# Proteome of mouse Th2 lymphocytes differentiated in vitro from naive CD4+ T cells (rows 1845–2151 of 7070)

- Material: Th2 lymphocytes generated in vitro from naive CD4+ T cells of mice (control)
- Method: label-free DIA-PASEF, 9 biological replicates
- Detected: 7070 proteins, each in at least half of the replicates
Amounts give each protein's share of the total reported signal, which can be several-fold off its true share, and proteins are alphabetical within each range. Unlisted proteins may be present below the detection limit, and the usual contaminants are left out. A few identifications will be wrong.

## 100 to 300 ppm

- Aatf
- Abcc1
- Abcf3
- Acot9
- Anp32e
- Ap2s1
- Arfip1
- Arhgap15
- Atad1
- Bysl
- Cbr1
- Cd2ap
- Celf1
- Cep250
- Chm
- Cntrl
- Cops3
- Cr1l
- Crybg1
- Csnk2a2
- Eif2b2
- Elac2
- Faf1
- Foxk1
- Gcat
- Gm43302
- Gnpda1
- Golga2
- Gstk1
- Hdac7
- Higd1a
- Idi1
- Ikbkb
- Impa2
- Ipo9
- Jak1
- Jpt2
- Kat7
- Kif2c
- Kpna4
- Larp4b
- Las1l
- Lsm6
- Lypla1
- Mrpl12
- Mrps15
- Myg1
- Nelfb
- Noc3l
- Nol10
- Nt5c3b
- Nup88
- Pak1ip1
- Paxbp1
- Pdcd10
- Pdpk1
- Phf6
- Pigt
- Ppp1r10
- Ppp1r18
- Prkdc
- Pum1
- Pum2
- Rfc4
- Rfc5
- Rpl24
- S100a13
- Scyl2
- Sri
- Srsf2
- Stoml2
- Strn
- Suclg2
- Surf4
- Suz12
- Tgtp2
- Timm50
- Tmem214
- Tmx1
- Trip11
- Ube3a
- Ube4b
- Ufc1
- Vac14
- Zc3h15

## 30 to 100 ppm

- Acad9
- Acy1
- Adh5
- Ago1
- Agps
- Akt2
- Ankrd17
- Anxa1
- Arf6
- Arfgap1
- Arfgap2
- Arfgef1
- Arglu1
- Arih1
- Asah1
- Atp6v1c1
- Atp6v1e1
- Bag1
- Bcas2
- Bod1l
- Bub1b
- Bzw2
- Cbx1
- Ccdc93
- Cdkn2aip
- Cebpz
- Cenpv
- Cep170
- Cggbp1
- Chd1
- Cip2a
- Clns1a
- Cog1
- Cpt2
- Crlf3
- Ctbp1
- Ctdp1
- Ctr9
- Dap3
- Ddx10
- Ddx20
- Dennd4c
- Dgkz
- Dhcr24
- Dhodh
- Dhrs4
- Dtd1
- Dtx3l
- Efl1
- Ehmt1
- Eif2b3
- Elp3
- Emg1
- Eml2
- Eml4
- Ensa
- Eps15l1
- Exosc5
- Fhod1
- Fkbp15
- Gale
- Galk2
- Galnt1
- Gbp10
- Gigyf2
- Git1
- Glb1
- Gmppa
- Gmppb
- Gpkow
- Gsr
- Gtf2f1
- Gtf3c1
- H6pd
- Hbs1l
- Hccs
- Herc4
- Hexb
- Hibch
- Hmgcs1
- Hnrnph3
- Htatip2
- Ikzf3
- Imp4
- Ints6
- Ints7
- Isg20
- Itgb1
- Jak3
- Junb
- Kntc1
- Krr1
- Ksr1
- Lgals9
- Lmf2
- Madd
- Maea
- Man2b2
- Map2k4
- Mesd
- Mfge8
- Mob3a
- Mrpl39
- Mrpl9
- Mrps7
- Mtch2
- Mtco1
- Naga
- Naglu
- Nbas
- Nck1
- Ncln
- Ncoa5
- Ndufa10
- Ndufa7
- Ndufb10
- Ndufb6
- Ndufv3
- Nedd8
- Nemf
- Nfil3
- Ngdn
- Nop10
- Nsd2
- Nup62
- Oga
- Otud4
- Pafah1b2
- Parp14
- Parp3
- Parp9
- Patz1
- Pcmt1
- Pdxk
- Pepd
- Pgm2
- Pgp
- Phf3
- Pik3r1
- Pin4
- Plk1
- Pole
- Polr2c
- Pom121
- Ppif
- Ppil2
- Ppp1r12c
- Ppp1r8
- Ppp2r5c
- Prc1
- Prkcd
- Prp4k
- Psmd8
- Pstpip1
- Ptcd3
- Ptpn2
- Pycard
- Qdpr
- Rab2a
- Rab3gap2
- Rbm33
- Rbx1
- Rel
- Ripk1
- Rnaseh2b
- Rpap3
- Rragc
- RtcA
- Samsn1
- Scfd1
- Scly
- Seh1l
- Senp3
- Setd3
- Sh2d1a
- Sh3glb1
- Sik3
- Skp1
- Slc1a5
- Slc25a1
- Slc25a24
- Snrpe
- Spag9
- Sptlc1
- Stub1
- Surf6
- Swap70
- Synj1
- Tacc3
- Tbl2
- Tbrg4
- Tex10
- Tnfrsf8
- Traf6
- Trbc1
- Trip13
- Trmt1l
- Trmt2a
- Trmt5
- Trnt1
- Ttf2
- Ubash3a
- Ube2d2
- Ube2h
- Ube2o
- Ubl3
- Ubqln2
- Ufl1
- Usp34
- Utp15
- Utp25
- Vezf1
- Vps26b
- Washc4
- Wdr33
- Wdr61
- Wiz
- Xpot
- Yy1
- Zc3h13
- Znf622
- Zranb2